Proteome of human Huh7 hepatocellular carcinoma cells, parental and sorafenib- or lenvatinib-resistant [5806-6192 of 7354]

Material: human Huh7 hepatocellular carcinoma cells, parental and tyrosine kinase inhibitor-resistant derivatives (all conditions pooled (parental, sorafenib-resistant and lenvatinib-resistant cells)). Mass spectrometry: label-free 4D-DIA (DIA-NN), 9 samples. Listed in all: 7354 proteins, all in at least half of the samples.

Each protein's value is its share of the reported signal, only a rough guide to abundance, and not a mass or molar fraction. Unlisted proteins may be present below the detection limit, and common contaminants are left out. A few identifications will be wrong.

gene,amount (ppm)
ABI2,14
MPP2,14
ZNF652,14
POLA1,14
MYO5C,14
MRPL57,14
PRKRIP1,14
BAP1,14
NAT8,14
LIN52,14
ACSS2,14
MUS81,14
ALS2,14
PPP4C,14
PRSS23,14
ARV1,14
ZNF668,14
DNAJC14,14
ZC3H7A,14
IBTK,14
SORCS2,14
CYFIP2,14
VPS39,14
ENDOD1,14
ZNF22,14
PIGH,14
ING5,14
BRAT1,14
FIZ1,14
ANAPC10,14
PTK2,14
ZSCAN21,14
CELSR1,14
ICOSLG,14
NDST1,14
BHLHE40,14
SLC16A12,14
USP48,14
PIGX,14
CEP85,14
LAMA4,14
ZNF865,14
CLMN,14
UGT2A3,14
TDG,14
CLSTN3,14
PPP1R18,14
SLC37A1,14
MAFK,14
TRAF2,14
HNF4G,14
ACVR2A,14
ARHGAP35,14
FZD6,14
ARHGEF40,14
CDC45,14
PEA15,14
COA8,14
PPP1R12B,14
NFYC,14
XBP1,14
TACC2,14
CTDSP1,14
CHPF,14
PIP4P2,14
DGAT1,14
B3GALT6,14
MTG2,14
SLC6A11,14
CDH6,14
MAPKAP1,14
FGFR1OP2,14
TBC1D4,14
CARNMT1,14
ERI3,14
MARCHF7,13
AMOTL1,13
FAM219A,13
UBL7,13
TAF2,13
ERCC6,13
ERICH5,13
DNAJB4,13
CIR1,13
DUSP9,13
C3orf33,13
SCMH1,13
PRKAB2,13
HOOK2,13
NSD1,13
ZNF655,13
RTF2,13
HAVCR1,13
ANGPTL3,13
QSOX1,13
ZNF518A,13
ACD,13
SGTB,13
MLLT11,13
PIGR,13
TTC27,13
TTI1,13
PIAS4,13
ZFP36L1,13
CENPO,13
BLTP3B,13
INPP1,13
SCAP,13
GALNT5,13
BNIP3,13
TANK,13
NECAP2,13
TRIM15,13
NAA30,13
DENND1A,13
JMJD1C,13
OARD1,13
GPATCH11,13
GPX7,13
ZNF609,13
GIGYF1,13
APPL2,13
C2,13
TELO2,13
ZYG11B,13
BICRA,13
DPCD,13
AZI2,13
CENPQ,13
SLC35D2,13
FPGS,13
ZZZ3,13
FANCD2,13
UXT,13
NCAPD3,13
CKMT1A,13
NSMCE1,13
RABEP2,13
MTMR14,13
ZSCAN25,13
IGSF1,13
RNF128,13
RPS6KC1,13
IVNS1ABP,13
TBC1D10B,13
LOXL4,13
NAGS,13
ADGRL3,13
XIAP,13
OGFOD3,13
FAM111A,13
ALDH1L1,13
PPIP5K2,13
TSEN34,13
TADA2A,13
KDM2B,13
POLR3K,13
GNG7,13
NAA38,13
ELAPOR2,13
KCTD3,13
FRAS1,13
SHANK2,13
INO80B,13
SDCBP2,13
SEMA4B,13
HAUS4,13
SH3BP5L,13
DGAT2,13
GGA2,13
LIMD1,13
XRCC4,13
BAIAP2L2,13
COX6A1,13
POMT1,13
LIN54,13
PTP4A2,13
ADNP2,13
NFIA,13
MBTD1,13
TMEM41B,13
ZFP37,13
DAB2IP,13
SLC35F5,13
JADE1,13
ODF2,13
SHFL,13
TECPR1,13
MYO18B,13
BDH2,13
PARD6B,13
EPHA6,13
STAT2,13
NDUFC1,13
ATP5IF1,13
IRF2BPL,13
AGAP3,13
DHX57,13
SLC22A5,13
RNF169,13
FUT8,13
VPS18,13
NCDN,13
TPRN,12
ITPRIP,12
RECQL4,12
PRDM10,12
NDUFB11,12
PLAGL2,12
PAQR9,12
FOXP1,12
SMAP2,12
CARD6,12
KDM1B,12
SERPINF1,12
NFIX,12
GEMIN2,12
OSGEP,12
JMJD6,12
ARIH2,12
PARP16,12
TBC1D8B,12
RNF170,12
ZFTRAF1,12
SMARCD3,12
PHKG2,12
YJU2B,12
ZNF451,12
KDELR2,12
ARHGEF12,12
ZNF845,12
NF1,12
SLC25A32,12
TNPO2,12
BAIAP2,12
KCNK5,12
IPO11,12
UBXN7,12
DIPK1A,12
COPS7B,12
RCOR2,12
HK1,12
RPTOR,12
NTHL1,12
TSPAN4,12
NFATC2,12
MYCBP2,12
RAD1,12
PATJ,12
TMBIM1,12
NMES1,12
CNOT8,12
SATB1,12
TMC6,12
GRAMD2B,12
ZNF182,12
EAPP,12
ARHGEF16,12
INO80E,12
MNT,12
SULT1C2,12
SNX8,12
LCOR,12
B4GALT5,12
KATNA1,12
SMARCAD1,12
TFDP1,12
TASP1,12
RAPGEF6,12
HDDC2,12
HAUS6,12
SLC25A14,12
MEP1A,12
OTULIN,12
PRPF39,12
SPAG7,12
KLC4,12
ZNF195,12
CSGALNACT2,12
AAGAB,12
WWP1,12
B3GLCT,12
ZNF595,12
TTC39C,12
SLBP,12
GGA3,12
ZZEF1,12
GPALPP1,12
EPC1,12
SNX7,12
DCAF11,12
KIF1B,12
PCIF1,12
PPAT,12
AREG,12
CLRN3,12
PROSER2,12
SIKE1,12
BRCA1,12
DDX59,12
GLIPR1,12
DMXL1,12
NSUN3,12
ARHGAP11A,12
ZWILCH,12
SCLY,12
BCOR,12
GTSE1,12
MOB1B/MOB1A,12
LIPT2,12
TAF1C,12
CEP78,12
WDR7,12
DCAF10,12
MRTFA,12
NUDCD3,12
SPRED2,12
ZBTB38,12
ERCC5,12
CEACAM7,12
PCDHGB1,12
FAM107B,12
ERRFI1,12
SLC16A10,12
HERC4,12
DLGAP5,12
SELENBP1,12
CSNK1G1,12
LNX2,12
ZWINT,12
PCDHB2,12
BCL2L11,12
SHB,12
ATG13,12
SMURF1,12
HPS5,12
SLC6A8,12
SLC12A6,12
CCDC25,12
GCH1,12
RP9,12
ARHGAP12,12
PIKFYVE,12
CHUK,12
CRK,12
SORBS2,12
HELZ,12
AVEN,12
SH3D19,12
TRIM41,12
ZNF689,12
CYB5R2,11
ACVR1B,11
GNE,11
MED7,11
PCLAF,11
RAB37,11
GLRX2,11
TBC1D9,11
TBC1D30,11
CACUL1,11
BAG1,11
ERICH1,11
SLC25A42,11
SMDT1,11
STK16,11
SLC25A30,11
DYM,11
KLHL13,11
R3HDM1,11
ZBTB14,11
ARRDC1,11
GTF2H3,11
CHRAC1,11
GPAM,11
ZNG1B/ZNG1A,11
CENPX,11
ASPSCR1,11
SHPRH,11
NDC80,11
GINS2,11
IFNAR1,11
BLTP3A,11
WASHC3,11
HASPIN,11
STXBP4,11
CTH,11